Plasma metabolites of male blunt trauma patients without venous thromboembolism (negative-mode LC-MS)

Plasma was sampled within 24 hours of admission from men with severe blunt trauma and haemorrhagic shock who required early transfusion and did not develop venous thromboembolism. Small molecules were measured by reversed-phase LC-MS in negative ion mode. This mode favours acidic compounds such as organic acids, sugars and fatty acids.

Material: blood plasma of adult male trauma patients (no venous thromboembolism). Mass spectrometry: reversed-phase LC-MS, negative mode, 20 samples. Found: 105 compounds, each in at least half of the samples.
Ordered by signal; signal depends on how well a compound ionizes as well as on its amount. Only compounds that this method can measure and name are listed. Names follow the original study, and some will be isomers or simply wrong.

| Name | Seen in |
| --- | --- |
| Glucose or Fructose | 20/20 |
| Lactic acid | 20/20 |
| Uric acid | 20/20 |
| 2-Hydroxyisobutyric acid | 20/20 |
| Hexose | 20/20 |
| Tryptophan | 20/20 |
| Glutamine | 20/20 |
| Gluconic acid or Gulonolactone | 20/20 |
| Histidine | 20/20 |
| Succinic acid | 20/20 |
| Citric acid | 20/20 |
| Pyroglutamic acid | 20/20 |
| 4-Methyl-2-oxopentanoic acid | 20/20 |
| Glutamic acid | 20/20 |
| Malic acid | 20/20 |
| 3-Methyl-2-oxovaleric acid | 20/20 |
| Taurine | 20/20 |
| Glyceric acid | 20/20 |
| N-Acetylglycine | 20/20 |
| Allantoin | 20/20 |
| Citrulline | 20/20 |
| LPC 18:1 | 20/20 |
| 6-Hydroxycaproic acid | 20/20 |
| Tyrosine | 20/20 |
| Glucuronic acid or Glucuronolactone or Galacturonic acid | 20/20 |
| Disaccharide | 20/20 |
| 3-(2-Hydroxyphenyl)propanoic acid | 20/20 |
| Threonine or Homoserine | 20/20 |
| Isocitric acid | 20/20 |
| Mannitol | 20/20 |
| Creatine | 20/20 |
| N-Acetylalanine | 20/20 |
| Arachidonic acid | 20/20 |
| Hypoxanthine | 20/20 |
| Aspartic acid | 20/20 |
| N-Acetylserine | 20/20 |
| Citramalic acid | 20/20 |
| Linoleic acid | 20/20 |
| LPE 18:0 | 20/20 |
| S-Sulfocysteine | 20/20 |
| Cysteinesulfinic acid | 20/20 |
| Valine | 20/20 |
| Sarcosine or beta-Alanine | 20/20 |
| Xanthine | 20/20 |
| LPE 16:0 | 20/20 |
| 3-Hydroxydecanoic acid | 20/20 |
| Docosahexaenoic acid | 20/20 |
| LPE 20:4 | 20/20 |
| 3-Hydroxy-3-methylglutaric acid | 20/20 |
| 3-Methyladipic acid | 20/20 |
| Carnitine | 20/20 |
| Uridine | 20/20 |
| Kynurenine | 20/20 |
| Methionine | 20/20 |
| Glycodeoxycholic acid | 20/20 |
| Tartaric acid | 20/20 |
| Glucaric acid | 20/20 |
| 2-Oxoglutaric acid | 20/20 |
| LPE 18:1 | 20/20 |
| Proline | 20/20 |
| Catechol sulfate | 20/20 |
| Sulfoacetaldehyde | 20/20 |
| LPE 22:6 | 20/20 |
| Glycocholic acid | 20/20 |
| Cysteic acid | 20/20 |
| Ascorbic acid | 20/20 |
| N-alpha-Acetyllysine | 20/20 |
| Isoleucine | 20/20 |
| 5-Hydroxyindoleacetic acid | 20/20 |
| N-Formylglycine | 20/20 |
| Kynurenic acid | 20/20 |
| 4-Hydroxybenzaldehyde | 20/20 |
| Glycoursodeoxycholic acid | 20/20 |
| 2,4-Dihydroxyacetophenone | 20/20 |
| N-Methylglutamic acid | 20/20 |
| Ethylmalonic acid | 20/20 |
| Taurochenodeoxycholic acid | 20/20 |
| Glutaric acid | 20/20 |
| N-Acetylleucine | 20/20 |
| 4-Acetamidobutanoic acid | 20/20 |
| 5-Hydroxytryptophan | 20/20 |
| Indole-3-acetic acid | 20/20 |
| Taurocholic acid | 20/20 |
| Azelaic acid | 20/20 |
| Vanilloylglycine | 20/20 |
| alpha-Linolenic acid | 20/20 |
| Inosine | 20/20 |
| N-Amidinoaspartic acid | 20/20 |
| N-Acetylglutamic acid | 20/20 |
| Vanillylmandelic acid | 20/20 |
| Caffeic acid | 20/20 |
| 3-Aminosalicylic acid | 20/20 |
| Chenodeoxycholic acid | 20/20 |
| LPE P-18:1 | 19/20 |
| Anthranilic acid | 20/20 |
| 2-Phosphoglyceric acid | 18/20 |
| Leucine | 20/20 |
| 3-(4-Hydroxyphenyl)lactic acid | 20/20 |
| 4-Coumaric acid | 20/20 |
| Ferulic acid sulfate | 20/20 |
| Vanilloloside | 20/20 |
| Tauroursodeoxycholic acid | 20/20 |
| 4-Hydroxy-2-quinolinecarboxylic acid | 18/20 |
| Cholic acid | 16/20 |
| Pimelic acid | 19/20 |

Glucose and lactate give by far the strongest signals, which fits stress hyperglycaemia and the anaerobic metabolism of shock. Organic acids of the citric acid cycle (succinate, citrate, malate, isocitrate) and the branched-chain keto acids 4-methyl-2-oxopentanoic and 3-methyl-2-oxovaleric acid are also prominent. Some sugars and sugar acids are reported only as isomer groups.